# Palmitelaidic acid

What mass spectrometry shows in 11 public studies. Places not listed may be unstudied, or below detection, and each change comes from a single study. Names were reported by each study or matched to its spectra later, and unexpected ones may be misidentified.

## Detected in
- blood serum (Homo sapiens)  2 studies
- feces (Homo sapiens with microbial community)  1 study
- blood (Homo sapiens)  1 study
- alveolar macrophages (Mus musculus)  1 study
- cecum (Mus musculus with Tritrichomonas musculis)  1 study
- feces (Mus musculus)  1 study
- feces (Mus musculus with Limosilactobacillus reuteri)  1 study
- blood plasma (Rattus norvegicus)  1 study
- cultured cells (Staphylococcus aureus)  1 study

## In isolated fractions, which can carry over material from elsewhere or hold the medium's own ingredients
- brain, tissue homogenate supernatant (Mus musculus with Staphylococcus aureus)  1 study
- galea, tissue homogenate supernatant (Mus musculus with Staphylococcus aureus)  1 study
- periprosthetic tissue, tissue homogenate supernatant (Mus musculus with Staphylococcus aureus)  1 study

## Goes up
- cells of Staphylococcus aureus hVISA strain MM66; VISA mutant 2 vs parent strain MM66: 3.3-fold (n=3)

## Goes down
- shoots of Arabidopsis thaliana accession Col-0; nitrogen deficiency vs nitrogen sufficient, both well watered: 1.9-fold (n=6)
- shoots of Arabidopsis thaliana accession Cvi-0; nitrogen deficiency vs nitrogen sufficient, both well watered: 1.7-fold (n=7)